ras-related protein Rab-11B (NP_001231804.1) in Sus scrofa

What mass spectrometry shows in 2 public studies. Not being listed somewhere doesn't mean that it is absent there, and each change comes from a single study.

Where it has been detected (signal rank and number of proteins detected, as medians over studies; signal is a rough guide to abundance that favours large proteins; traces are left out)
* muscle satellite cells	rank 410 of 2700 (1 study)
* skeletal muscle (thigh)	rank 820 of 1700 (1 study)
* skeletal muscle (upper arm)	rank 910 of 1600 (1 study)